Zymomonas mobilis zwf, Glucose-6-phosphate 1-dehydrogenase

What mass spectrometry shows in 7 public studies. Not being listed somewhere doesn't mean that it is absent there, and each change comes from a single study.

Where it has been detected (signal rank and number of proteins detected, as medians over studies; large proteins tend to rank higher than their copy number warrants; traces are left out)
  cultured cells	#20 of 1500 (7 studies, 12 to 30)

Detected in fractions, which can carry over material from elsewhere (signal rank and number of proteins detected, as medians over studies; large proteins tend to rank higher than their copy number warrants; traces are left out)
  cultured cells, culture medium	#20 of 1200 (1 study)

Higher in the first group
  100% hydrolysate vs minimal medium — Zymomonas mobilis ZM4 cultures grown anaerobically — 1.7-fold (n=3)

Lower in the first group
  aerobic vs anaerobic growth, rich medium, growth phase — Zymomonas mobilis ZM4 cells grown in rich medium with glucose — 1.7-fold (n=3)
  aerobic vs anaerobic growth, rich medium, stationary phase — Zymomonas mobilis ZM4 cells grown in rich medium with glucose — 1.7-fold (n=3)